Q3TTL0, Uncharacterized protein C3orf38 homolog in Mus musculus

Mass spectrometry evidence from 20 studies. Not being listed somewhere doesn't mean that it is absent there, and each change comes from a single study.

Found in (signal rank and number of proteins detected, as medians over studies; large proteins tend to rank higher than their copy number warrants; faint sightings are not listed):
- astrocytes | #2300 of 6100 (1 study)
- spermatogonia | #2400 of 4600 (1 study)
- microglia | #4600 of 8300 (2 studies, 4300 to 5000)
- embryonic stem cells | #4000 of 6100 (3 studies, 3400 to 4200)
- cytotoxic T cells | #4300 of 6800 (2 studies, 4100 to 4500)
- CD8+ T cells | #4400 of 7100 (3 studies, 4100 to 4700)
- IMG microglial cells | #4800 of 8300 (1 study)
- CD4+ T cells | #4500 of 6600 (2 studies, 4100 to 4900)
- Th2 cells | #4800 of 7100 (1 study)
- round spermatids | #4800 of 7000 (1 study)

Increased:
- LPS + IL-4 stimulation vs naive — primary B cells from mouse lymph nodes, activated in culture — 3.7× (n=3)
- activated vs naive — primary B cells from mouse lymph nodes — 5.7× (n=3)
- LPS and IL-4 (24 h) vs naive — CD19+ B cells sorted from lymph nodes of adult C57BL/6 mice — 3.9× (n=3)
- anti-CD40 (40 h) vs naive — B cells purified from lymph nodes of adult C57BL/6 mice — 4.4× (n=3)
- anti-CD40 + IL-4 (40 h) vs naive — B cells purified from lymph nodes of adult C57BL/6 mice — 7.2× (n=3)
- anti-IgM (40 h) vs naive — B cells purified from lymph nodes of adult C57BL/6 mice — 5.8× (n=3)
- anti-IgM + anti-CD40 (40 h) vs naive — B cells purified from lymph nodes of adult C57BL/6 mice — 7.6× (n=3); this study has 2 more such comparisons
- zygotene vs leptotene spermatocytes — sorted male germ cells from mouse testis — 2.2× (n=3)

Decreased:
- wild-type C. rodentium-attached cells (6 dpi) vs uninfected — EpCAM+ colonic epithelial cells sorted from distal colon of C57BL/6 mice — 2× (n=3)
- CRM12 C. rodentium-attached cells (6 dpi) vs uninfected — EpCAM+ colonic epithelial cells sorted from distal colon of C57BL/6 mice — 1.7× (n=3)
- C. rodentium-attached vs non-attached cells, wild-type infection at 6 dpi — EpCAM+ colonic epithelial cells sorted from distal colon of C57BL/6 mice — 1.6× (n=3)

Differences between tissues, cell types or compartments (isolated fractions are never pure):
- nucleus vs cytosol — mouse neural stem cells — 4.9× lower (n=4)